Sulfoglycolithocholic acid

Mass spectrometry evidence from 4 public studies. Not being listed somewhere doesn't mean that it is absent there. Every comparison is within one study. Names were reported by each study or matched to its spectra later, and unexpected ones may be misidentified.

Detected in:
liver (Mus musculus); 2 studies
blood plasma (Homo sapiens); 1 study
feces (Mus musculus); 1 study

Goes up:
maternal Western-style diet vs maternal chow diet [liver of weanling male mice born to dams fed chow or Western-style diet]: 8.4× (n=3)